## Mus musculus Slc24a4 – Sodium/potassium/calcium exchanger 4

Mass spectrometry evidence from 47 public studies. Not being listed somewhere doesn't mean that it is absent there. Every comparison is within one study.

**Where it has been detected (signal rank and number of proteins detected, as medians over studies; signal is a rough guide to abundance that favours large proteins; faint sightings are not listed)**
- cortex; #1700 of 6700 (1 study)
- nucleus accumbens; #1700 of 5400 (1 study)
- retina; #2100 of 6100 (5 studies, 1700 to 3000)
- hippocampus; #2400 of 6300 (14 studies, middle half 1900 to 2600)
- brain; #2700 of 6700 (10 studies, middle half 1800 to 3500)
- cerebral cortex; #2800 of 6800 (6 studies, 1800 to 4700)
- striatum; #3100 of 6500 (5 studies, 1800 to 4300)
- primary neurons; #4100 of 9200 (1 study)
- cortical neurons; #4300 of 8600 (1 study)
- hippocampal neurons; #4100 of 7300 (2 studies, 3300 to 4900)
- cerebellum; #4000 of 6000 (1 study)
- thalamus; #6100 of 8800 (1 study)

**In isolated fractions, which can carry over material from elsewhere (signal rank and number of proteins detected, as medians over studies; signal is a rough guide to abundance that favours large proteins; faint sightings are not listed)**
- dental epithelium, cytoplasm; #71 of 790 (1 study)
- dental epithelium, nucleus; #190 of 2000 (1 study)
- retina, membranes; #1100 of 4200 (1 study)
- cerebral cortex, synaptosomes; #2000 of 8100 (1 study)
- hippocampus, synaptosomes; #2000 of 8100 (1 study)
- striatum, synaptosomes; #2300 of 7800 (1 study)

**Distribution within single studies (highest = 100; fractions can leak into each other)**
- brain 100, liver 13, kidney 11
- septum 100, tectum 69, frontal cortex 66, olfactory bulb 59, down to cerebellum 12

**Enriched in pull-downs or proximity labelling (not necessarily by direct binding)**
- streptavidin pull-downs of biotinylated proteins from isolated cortical blood vessels of adult mice with astrocyte-specific AAV expression; astrocyte TurboID endfoot pull-down vs tdTomato control pull-down, both PBS-injected: 2.6x (n=3)

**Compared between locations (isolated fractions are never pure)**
- Mus musculus; kidney vs brain: 8.9x lower (n=2)
- Mus musculus; liver vs brain: 7.9x lower (n=2)